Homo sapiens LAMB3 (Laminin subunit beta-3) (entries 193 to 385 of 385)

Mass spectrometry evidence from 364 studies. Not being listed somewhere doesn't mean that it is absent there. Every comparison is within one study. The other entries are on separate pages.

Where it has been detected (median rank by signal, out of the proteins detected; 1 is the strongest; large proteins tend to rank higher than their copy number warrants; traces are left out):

* cultured cancer cells — no. 4600 of 8300 (1 study)
* DKFZ-BT66 cells — no. 3900 of 5700 (1 study)
* KM12C cells — no. 4300 of 6800 (1 study)
* A-498 cells — no. 4500 of 7400 (1 study)
* NCI-H1975 cells — no. 4700 of 7900 (1 study)
* A375 cells — no. 4700 of 7500 (2 studies, 3700 to 5800)
* H1299 cells — no. 4800 of 7500 (2 studies, 4400 to 5200)
* OVCAR-3 cells — no. 5200 of 8700 (2 studies, 3700 to 6600)
* SW480 cells — no. 5200 of 8200 (4 studies, 3100 to 5600)
* KM12SM cells — no. 4700 of 6700 (1 study)
* SW620 cells — no. 5300 of 7900 (1 study)
* 1321N1 cells — no. 6300 of 11000 (1 study)
* HEK293 cells — no. 6500 of 11000 (1 study)
* MDA-MB-468 cells — no. 6800 of 11000 (1 study)
* SK-MEL-28 cells — no. 6900 of 11000 (1 study)

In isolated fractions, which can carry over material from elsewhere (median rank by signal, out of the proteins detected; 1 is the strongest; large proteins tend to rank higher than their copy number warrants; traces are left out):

* HPDE6-C7 cells, cell-derived extracellular matrix — no. 1 of 570 (1 study)
* keratinocytes, integrin adhesion complexes — no. 5 of 1500 (1 study)
* HPDE H6c7 cells, culture medium — no. 7 of 510 (1 study)
* HNSCC cell lines, culture medium — no. 19 of 3000 (1 study)
* NCI-H358 cells in decellularized lung scaffold, extracellular matrix extract (Homo sapiens with Rattus norvegicus) — no. 31 of 3000 (1 study)
* fibroblasts, culture medium — no. 12 of 400 (1 study)
* lung, extracellular matrix — no. 13 of 320 (1 study)
* amniotic epithelial cells, culture medium — no. 22 of 890 (1 study)
* H2228 cells, culture medium — no. 28 of 1300 (1 study)
* Capan-2 cells, culture medium — no. 19 of 560 (1 study)
* N/TERT keratinocytes, cell surface — no. 44 of 2800 (1 study)
* HBEC34-KT cells, culture medium — no. 32 of 1400 (1 study)
* N/TERT keratinocytes, culture medium — no. 25 of 740 (1 study)
* AsPC-1 cells, culture medium — no. 35 of 1300 (1 study)
* nasal epithelial cells, mucus — no. 67 of 4000 (1 study)
* bronchial epithelial cells, apical secretome — no. 24 of 500 (1 study)
* bronchial epithelial cells, mucus — no. 89 of 4000 (1 study)
* HaCaT cells, culture medium — no. 53 of 1100 (3 studies, 38 to 63)
* BxPC-3 cells, culture medium — no. 98 of 2600 (1 study)
* lung scaffold, decellularized extracellular matrix — no. 45 of 480 (1 study)
* keratinocytes, culture medium — no. 120 of 1400 (2 studies, 14 to 220)
* 786-O cells, extracellular vesicles — no. 89 of 690 (1 study)
* AGS cells, extracellular vesicles — no. 140 of 1400 (1 study)
* AGS cells, extracellular vesicles (Homo sapiens with Helicobacter pylori) — no. 140 of 1600 (1 study)
* HPDE cells, culture medium — no. 170 of 2000 (1 study)
* lung, insoluble fraction — no. 140 of 1400 (1 study)
* A431 cells, culture medium — no. 150 of 1100 (1 study)
* lung, extracellular vesicles — no. 200 of 1800 (1 study)
* RL95-2 cells, extracellular vesicles — no. 180 of 1400 (1 study)
* skin, soluble ECM extract — no. 140 of 700 (1 study)
* MDA-MB-231 cells, culture medium — no. 300 of 2800 (2 studies, 220 to 380)
* HBEC3-KT cells, culture medium — no. 120 of 460 (1 study)
* DOK cells, migrasomes — no. 300 of 2300 (1 study)
* pancreatic cancer cell lines, cell surface — no. 390 of 3600 (1 study)
* pancreatic ductal adenocarcinoma cells, secretome — no. 420 of 3100 (1 study)
* pancreatic cancer cell lines, culture medium — no. 420 of 2900 (2 studies, 80 to 760)
* PC-3 cells, membranes — no. 520 of 4600 (1 study)
* mammary epithelial cells, ribosomes — no. 240 of 880 (1 study)
* T24 cells, extracellular matrix — no. 260 of 880 (1 study)
* colorectal cancer cell lines, culture medium — no. 550 of 4100 (1 study)
* Caco-2 cells, culture medium — no. 420 of 2200 (1 study)
* HaCaT cells, cell surface — no. 300 of 1100 (1 study)
* LoVo cells, extracellular vesicles — no. 410 of 2000 (1 study)
* MDA-MB-231 cells, extracellular vesicles — no. 360 of 1500 (2 studies, 200 to 520)
* SW480 cells, culture medium — no. 450 of 2200 (1 study)
* KM12L4a cells, culture medium — no. 500 of 2700 (1 study)
* NCI-H358 tumoroids, extracellular matrix extract — no. 500 of 2500 (1 study)
* amniotic fluid, extracellular vesicles — no. 610 of 3400 (2 studies, 440 to 790)
* LoVo cells, culture medium — no. 560 of 2100 (1 study)
* cancer-associated fibroblasts, culture medium — no. 840 of 4100 (1 study)
* LS1034 cells, culture medium — no. 1000 of 5700 (1 study)
* Caco-2 cells, membranes — no. 770 of 2600 (1 study)
* lung cancer cell lines, culture medium — no. 1100 of 4100 (1 study)
* colorectal cancer organoids, culture medium — no. 1100 of 3700 (1 study)
* 16HBE14o- cells, microvesicles — no. 1100 of 3800 (1 study)

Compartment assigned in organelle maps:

* endoplasmic reticulum (UniProt gives secreted and extracellular space) — CFBE41o- cells

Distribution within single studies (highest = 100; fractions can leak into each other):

* upper aerodigestive tract cancer cell lines 100, esophagus cancer cell lines 37, pancreas cancer cell lines 32, thyroid cancer cells 25, down to haematopoietic and lymphoid cancer cell lines 4
* HCC1937 cells 100, HCC70 cells 74, HCC1954 cells 23, HCC1187 cells 20, down to LCC2 cells 14
* SUM149PT cells 100, BT-20 cells 52, HCC38 cells 34, HCC1143 cells 32, down to CAL-51 cells 13
* HCC1937 cells 100, MDA-MB-231 cells 47, MDA-MB-468 cells 23, SUM185PE cells 20, down to MDA-MB-453 cells 16
* SCC61 cells 100, JSQ-3 cells 22, SQ20B cells 3
* RKO cells 100, HT-29 cells 53, induced pluripotent stem cells 16
* SU.86.86 cells 100, KYSE-270 cells 99, TT cells 3
* Caco-2 cells membranes 100, PNT2 cells membranes 35
* CAL-33 cells 100, SK-N-AS cells 28, HEK293T cells 25, Jurkat cells 21
* A431 cells 100, NCI-H1975 cells 21, SK-MEL-147 cells 11, LPS141 cells 1
* colorectal cancer cell lines culture medium 100, pancreatic cancer cell lines culture medium 93, cancer-associated fibroblasts culture medium 76, lung cancer cell lines culture medium 53
* SW1990 cells 100, HPAC cells 81, Panc 10.05 cells 32, AsPC-1 cells 24
* RKO cells 100, U2OS cells 50, MCF7 cells 25, LNCaP cells 6, down to HEK293 cells 1
* MCF10A cells 100, MDA-MB-231 cells 4, BT-549 cells 1
* fractions of MDA-MB-231 cells: motile vesicles 100, large extracellular vesicles 38, small extracellular vesicles 32, blebbisomes 32

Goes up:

* TGF-β1 (2 ng/ml, days 7-13) vs untreated, both at day 13 [primary human alveolar type 2 epithelial cells cultured in decellularized human lung slices (newly synthesized proteins)]: 4.3x (n=4)
* RS-35d (20 µM, 24 h) vs DMSO vehicle [human BxPC-3 pancreatic ductal adenocarcinoma cells]: 5.5x (n=3)
* TNFa-mix vs untreated [human Caco-2 cells]: 2.7x (n=6)
* ancestral SARS-CoV-2 (7 days) vs UV-inactivated ancestral virus [human Calu-3 lung adenocarcinoma cells]: 1.3x (n=3)
* ancestral SARS-CoV-2 (7 days) vs not infected [human Calu-3 lung adenocarcinoma cells]: 1.5x (n=3)
* alpha variant SARS-CoV-2 (7 days) vs not infected [human Calu-3 lung adenocarcinoma cells]: 1.6x (n=3)
* colon tumour vs non-tumour mucosa [extracellular vesicles isolated from the interstitium of human colon tissue]: 2.3x (n=10)
* differentiated cells vs stem cells [differentiated epithelial cells of human colon organoids grown in vitro vs stem cells of human colon organoids grown in vitro]: 2.3x (n=3)
* colorectal adenocarcinoma vs matched benign colonic mucosa [colorectal adenocarcinoma tissue of colorectal cancer patients vs colonic mucosa of colorectal cancer patients]: 2.8x (n=15)
* covalent PIN1 inhibitor CL41 vs DMSO [cultured human cells]: 1.3x (n=2)
* 3D bioreactor vs 2D plate culture, supermeres [conditioned medium of human DiFi colorectal cancer cells]: 6.8x (n=3)
* UVA irradiation (7 days) vs unirradiated [primary normal human epidermal keratinocytes (NHEK) expanded in culture]: 2.1x (n=3)
* neoplastic parenchyma vs histologically healthy acinar parenchyma [microdissected parenchymal regions of pancreas from pancreatic ductal adenocarcinoma patients]: 6.1x (n=9)
* conditioned medium from UVA-irradiated NHEK vs from non-irradiated NHEK [human HaCaT keratinocyte cell line]: 2.2x (n=7)
* IL-1β vs vehicle control [human HaCaT keratinocyte cell pellets]: 1.6x (n=5)
* chloroquine vs untreated [human Hap1 cells]: 3.8x (n=2)
* BRG1 knockout after 8 months vs early time point [human HCT116 colorectal cancer cells]: 1.5x (n=2)
* auxin-induced UPF1 depletion (12 h) vs DMSO [human HCT116 cells with auxin-inducible degron-tagged UPF1]: 1.7x (n=3)
* auxin-induced UPF1 depletion (15 h) vs DMSO [human HCT116 cells with auxin-inducible degron-tagged UPF1]: 1.6x (n=5)
* auxin-induced UPF1 depletion (18 h) vs DMSO [human HCT116 cells with auxin-inducible degron-tagged UPF1]: 2.1x (n=5)
* auxin-induced UPF1 depletion (24 h) vs DMSO [human HCT116 cells with auxin-inducible degron-tagged UPF1]: 5.3x (n=4)
* ATP5F1B knockout vs wild type [human HEK293 cells]: quantified only in ATP5F1B KO (n=3)
* hypoxia (1% O2, 1 week) vs normoxia (21% O2) [human HEK293 wild-type cells]: 4.6x (n=3)
* PHD2 and GSTP1 double knockout vs control [human HT29 colorectal cancer cells]: 4x (n=3)
* 25 µM mitragynine (24 h) vs DMSO vehicle [human HT-29 colorectal adenocarcinoma cells]: 2x (n=5)
* 50 µM mitragynine (24 h) vs DMSO vehicle [human HT-29 colorectal adenocarcinoma cells]: 2.7x (n=5)
* 10 h (G2) vs 0 h after release from palbociclib arrest [human hTERT-RPE-1 cells synchronised with palbociclib]: 1.4x (n=2)
* iPSC 201B7 vs parental dermal fibroblasts [human induced pluripotent stem cells 201B7 vs human dermal fibroblasts HDF1388 in culture]: 2.7x (n=3)
* day 17 of differentiation vs day 0 [human induced pluripotent stem cells differentiated into keratinocytes in culture]: 2.2x (n=5)
* passage 0 vs day 17 of differentiation [human induced pluripotent stem cells differentiated into keratinocytes in culture]: 9.3x (n=5)
* LPS (24 h) vs unstimulated [human iPSC-derived macrophages (KOLF2 line) differentiated in culture]: 2.2x (n=3)
* apical-out suspension culture vs Matrigel culture, both in differentiation medium for 6 days [human jejunal enteroids derived from adult stem cells]: 1.6x (n=4)
* erdafitinib-resistant vs parental [human JMSU1 bladder cancer cells]: 2.5x (n=3)
* CL1-5 cell line vs CL1-0 cell line [membrane proteins from human lung adenocarcinoma cell lines]: quantified only in CL1-5 (n=3)
* squamous cell carcinoma vs adenocarcinoma [early-stage non-small cell lung cancer tumours]: 1.5x (n=32)
* TGF-β1 (10 days) vs untreated [human MCF10A cells]: 8x (n=2)
* coculture with M1B26 cells (bulk red cells) vs MCF10A cells alone [FACS-sorted red-labelled human MCF10A breast epithelial cells]: 3x (n=5)
* FGF2 (24 h) vs control [human MCF-7 breast cancer cells]: quantified only in FGF2 24 h (n=3)
* FGF4 (24 h) vs control [human MCF-7 breast cancer cells]: quantified only in FGF4 24 h (n=3)
* STARD7 shRNA knockdown vs control shRNA [human MCF7 breast cancer cells]: 2.1x (n=3)
* WEHI-092 (10 µM, 24 h) vs DMSO [human MDA-MB-231 breast cancer cells]: 1.6x (n=5)
* WEHI-092 (24 h) vs DMSO [human MDA-MB-231 breast cancer cells]: 1.6x (n=5)
* TGF-beta (24 h) vs unstimulated [human NCI-H1975 lung carcinoma cells]: quantified only in H1975 TGF-beta (n=3)
* pancreatic ductal adenocarcinoma vs normal [formalin-fixed paraffin-embedded pancreas tissue from people]: quantified only in ductal adenocarcinoma (n=9)
* 500 nM brequinar (7 days) vs DMSO [human PaTu-8902 pancreatic cancer cells]: 1.4x (n=3)
* 5 uM brequinar (7 days) vs DMSO [human PaTu-8902 pancreatic cancer cells]: 1.7x (n=3)
* IL-1β priming vs unprimed [conditioned medium of placenta-derived mesenchymal stromal cells from human donors]: 3.8x (n=3)
* 3D culture vs 2D culture [human SK-HEP-1 hepatocellular carcinoma cells]: 2.4x (n=4)
* 7 days after wounding vs 1 day after wounding [full-thickness skin biopsies from leg wounds of healthy older adults]: 1.5x (n=14)
* CDS2 knockout vs control sgRNA [human SK-MEL-2 melanoma cells]: quantified only in SK-MEL-2 sgCDS2 (n=4)
* 500 nM decitabine vs untreated [human SKOV3-IP1 ovarian cancer cells]: 1.6x (n=3)
* hypoxia vs normoxia, both at pH 6.4 [human SW1222 colorectal cancer cells]: 4.7x (n=3)
* acidic pH 6.4 vs pH 7.4, both in hypoxia [human SW1222 colorectal cancer cells]: 4.1x (n=3)
* BAP1 overexpression vs control [trophoblast organoids derived from human trophoblast stem cells]: 1.8x (n=3)
* temozolomide for 21 days vs untreated [human U251 glioblastoma cells under continuous temozolomide treatment]: 1.8x (n=5)
* Nutlin-3a (24 h) vs DMSO, in parental cells [human U2OS osteosarcoma cells]: 2x (n=10)
* Nutlin-3a (24 h) vs DMSO, in RFX7 knock-out cells [human U2OS osteosarcoma cells]: 1.6x (n=10)
* CPSF6 knockdown vs non-silencing control, both at 39 °C [human U-2 OS osteosarcoma cells]: 2x (n=4)
* laminar vs oscillatory shear stress [human umbilical vein endothelial cells (HUVEC) cultured under flow or static conditions]: 2x (n=4)

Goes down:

* thalidomide-degrader-resistant vs parental [human A1847 ovarian cancer cells]: 2.7x (n=4)
* gefitinib (48 h) vs untreated, both with control siRNA [human A431 epidermoid carcinoma cells]: 1.3x (n=3)
* about 26 weeks vs about 20 weeks of gestation [albumin-depleted amniotic fluid from pregnant women]: 2x (n=7)
* about 31-33 weeks vs about 20 weeks of gestation [albumin-depleted amniotic fluid from pregnant women]: 3x (n=7)
* LPS (24 h) vs untreated [differentiated polarized monolayers of human ARPE-19 cells]: 1.5x (n=3)
* triple-negative breast tumor vs matched adjacent non-tumor tissue [surgically resected breast tissue from patients with triple-negative breast cancer]: 1.9x (n=9)
* BT-549 triple-negative breast cancer cells vs non-tumorigenic MCF-10A cells [human BT-549 breast cancer cells vs human MCF-10A breast epithelial cells]: 190x (n=9)
* SARS-CoV-2 infection (24 h) vs mock [human Calu-3 cells]: 1.7x (n=3)
* Torin plus CK2 inhibitor vs Torin alone [cultured human cells (FamC set)]: 1.5x (n=4)
* Torin plus CK2 inhibitor vs Torin alone [cultured human cells (FamB set)]: 1.4x (n=4)
* EGFR L858R with dominant-negative p53 C-terminal fragment vs GFP with wild-type p53 [serum-free conditioned medium of human HBEC3-KT bronchial epithelial cells]: 1.4x (n=3)
* miR-940 overexpression vs control pre-miR transfection [human HT-1080 fibrosarcoma cells]: 1.5x (n=4)
* LNCaP prostate cancer cells vs benign RWPE-1 cells, both in MEM [human LNCaP prostate cancer cells vs human RWPE-1 benign prostate epithelial cells]: quantified only in RWPE-1 MEM (n=3)
* idiopathic pulmonary fibrosis vs control [lung tissue biopsies from adult patients]: 4.2x (n=11)
* lung tumor vs normal tumor-adjacent tissue [lung tissue of non-small cell lung cancer patients]: 3.3x (n=25)
* idiopathic pulmonary fibrosis vs non-ILD control [insoluble ECM fraction of human lung tissue]: 7.9x (n=5)
* large cell neuroendocrine carcinoma vs adenocarcinoma [early-stage non-small cell lung cancer tumours]: 1.7x (n=10)
* lung adenocarcinoma vs squamous cell carcinoma [formalin-fixed paraffin-embedded non-small cell lung cancer tissue]: 3.3x (n=14)
* IFNγ (250 U/ml, 48 h) vs untreated [human MD55A3 melanoma cells]: quantified only in Untreated (n=2)
* palbociclib (7 days) vs DMSO [serum-free culture medium of human MDA-MB-231 breast cancer cells]: 1.8x (n=3)
* MDA-MB-231 triple-negative breast cancer cells vs non-tumorigenic MCF-10A cells [human MDA-MB-231 breast cancer cells vs human MCF-10A breast epithelial cells]: 22x (n=9)
* radioresistant vs parental (radiosensitive) [human MDA-MB-231 triple-negative breast cancer cells]: 2x (n=3)
* IFN-γ (24 h) vs no IFN-γ, both with negative control siRNA [human NCI-H1944 lung adenocarcinoma cells]: 1.6x (n=3)
* IFN-γ (48 h) vs no IFN-γ, both with negative control siRNA [human NCI-H1944 lung adenocarcinoma cells]: 1.4x (n=3)
* IFN-γ (24 h) vs no IFN-γ, both with PTP4A1 siRNA [human NCI-H1944 lung adenocarcinoma cells]: 1.8x (n=3)
* IFN-γ (48 h) vs no IFN-γ, both with PTP4A1 siRNA [human NCI-H1944 lung adenocarcinoma cells]: 1.5x (n=3)
* PC3 prostate cancer cells vs benign RWPE-1 cells, both in MEM [human PC3 prostate cancer cells vs human RWPE-1 benign prostate epithelial cells]: 1.6x (n=3)
* β-boswellic acid (50 µM, 48 h) vs untreated [human PC-3 prostate cancer cells]: 1.6x (n=3)
* KSFM vs MEM culture medium in RWPE-1 cells [human RWPE-1 benign prostate epithelial cells]: 1.7x (n=3)
* rosiglitazone vs DMSO (4 days) [in vitro differentiated human SGBS adipocytes]: 3.1x (n=4)
* 10 µM TBBPS vs DMSO (4 days) [in vitro differentiated human SGBS adipocytes]: 3.4x (n=4)
* rosiglitazone vs DMSO (8 days) [in vitro differentiated human SGBS adipocytes]: 4.4x (n=3)
* 10 µM TBBPA vs DMSO (8 days) [in vitro differentiated human SGBS adipocytes]: 5.6x (n=4); this study has 3 more such comparisons
* MZ1-resistant vs parental [human SUM159 breast cancer cells]: 3.4x (n=4)
* SW620 vs SW480 cells [human SW620 colorectal adenocarcinoma cells vs human SW480 colorectal adenocarcinoma cells]: 1.4x (n=3)
* oscillatory shear stress vs static [human umbilical vein endothelial cells (HUVEC) cultured under flow or static conditions]: 2.2x (n=4)

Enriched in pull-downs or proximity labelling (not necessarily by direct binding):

* SpCas9-Flag pull-down vs negative control pull-down [anti-FLAG pull-downs from human DU145 cells]: quantified only in SpCas9-Flag (n=3)
* Ac4GalNAz-labelled pull-down vs vehicle (DMSO) pull-down [streptavidin pull-downs of newly synthesized extracellular matrix proteins from human NCI-H358 lung carcinoma cells grown in decellularized rat lung scaffolds]: 2.3x (n=3)
* PPP4R3A-Venus vs Venus alone, V5 control cells, untreated [affinity purifications from human OVCAR5 cells]: 17x (n=3)
* PPP4R3A-Venus vs Venus alone, V5-CT45 cells, untreated [affinity purifications from human OVCAR5 cells]: 2.5x (n=3)

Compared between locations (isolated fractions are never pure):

* cultured fibroblasts vs cultured keratinocytes [Homo sapiens]: 32x lower (n=5)
* exomeres vs extracellular vesicle pellet, 3D culture [conditioned medium of human DiFi colorectal cancer cells]: 3x higher (n=3)
* fibroblastic foci vs IPF alveoli [laser-capture microdissected formalin-fixed lung tissue from humans]: 5x lower (n=12)
* immortalized HCMEC/D3 cells vs primary HBMVEC [Homo sapiens]: 7.7x higher (n=3)
* HT-29 cells vs iPSCs [Homo sapiens]: 3.4x higher (n=3)
* MoVes vs small EVs [extracellular vesicles from human MDA-MB-231 breast cancer cells]: 3.1x higher (n=3)
* RKO cells vs iPSCs [Homo sapiens]: 6.4x higher (n=3)
* SCC-25 cells vs HSC-6 cells [Homo sapiens]: 4.6x higher (n=3)